# Homocysteine-responsive endoplasmic reticulum-resident ubiquitin-like domain member 2 protein (Herpud2), Mus musculus

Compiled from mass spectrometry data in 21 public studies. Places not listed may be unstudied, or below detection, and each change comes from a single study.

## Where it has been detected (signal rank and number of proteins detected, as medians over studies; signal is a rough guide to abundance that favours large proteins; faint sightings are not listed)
late 1-cell embryo: rank 3100 of 5200 (2 studies, 2600 to 3600)
liver-recruited macrophages: rank 3200 of 4600 (1 study)
glomerulus: rank 4200 of 6300 (1 study)
bone marrow inflammatory monocytes: rank 4300 of 6700 (1 study)
embryonic fibroblasts: rank 4700 of 7800 (2 studies, 4500 to 5000)
liver: rank 5000 of 8600 (4 studies, 4300 to 5200)

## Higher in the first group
CD3/CD28 activation for 48 h vs non-stimulated, empty vector [primary CD4+ T cells from mice transduced with an empty vector]: 1.5-fold (n=4)
CD3/CD28 stimulation for 48 h vs not stimulated, Foxk1 knockout [CD8+ T cells from wild-type mice]: 1.5-fold (n=4)
postnatal day 5 vs day 2 [oocytes isolated from mouse ovaries]: 2.6-fold (n=6)
cerulein-induced acute pancreatitis vs sham [pancreas of mice]: 1.9-fold (n=6)
cold (5 °C) vs thermoneutral (30 °C), 3 weeks [subcutaneous white adipose tissue of male C57BL/6J mice]: 1.8-fold (n=5)

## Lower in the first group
LPS and IL-4 (24 h) vs naive [CD19+ B cells sorted from lymph nodes of adult C57BL/6 mice]: 4.6-fold (n=3)
day 3 vs day 0 of reprogramming, wild-type [mouse embryonic fibroblasts and early iPSC colonies during reprogramming with Yamanaka factors]: 3.6-fold (n=3)
day 3 vs day 0 of reprogramming, CYLD-deficient [mouse embryonic fibroblasts and early iPSC colonies during reprogramming with Yamanaka factors]: 2.4-fold (n=3)
Slc6a6 (TauT) knockout vs wild type [Lin-negative leukemia stem cells sorted from spleens of leukemic mice]: 1.6-fold (n=5)

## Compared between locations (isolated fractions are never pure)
kidney vs liver, ZT10 [Mus musculus nuclear extract]: 2.3-fold lower (n=3)

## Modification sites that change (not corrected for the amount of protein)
S90 phosphorylation (Q9JJC9): 6 h of epiblast-like cell induction vs untreated [mouse embryonic stem cells (E14TG2a) differentiated towards epiblast-like cells]: 3.5-fold higher (n=4)